**CEP112 (Apolipoprotein H), Oryctolagus cuniculus**

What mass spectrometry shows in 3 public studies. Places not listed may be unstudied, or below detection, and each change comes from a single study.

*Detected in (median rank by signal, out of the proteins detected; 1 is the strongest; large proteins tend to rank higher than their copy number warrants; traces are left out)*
- heart left ventricle [no. 710 of 4300 (1 study)]
- liver [no. 710 of 1100 (1 study)]

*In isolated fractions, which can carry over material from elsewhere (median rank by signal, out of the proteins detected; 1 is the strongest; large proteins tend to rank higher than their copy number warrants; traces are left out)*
- blood serum, depleted of abundant proteins [no. 47 of 310 (1 study)]
- blood serum, depleted of abundant proteins (Oryctolagus cuniculus with Schistosoma japonicum) [no. 59 of 280 (1 study)]

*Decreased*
- 6 weeks after Schistosoma japonicum infection vs before infection — serum of New Zealand rabbits depleted of albumin and IgG — 3.2-fold (n=3, technical repeats)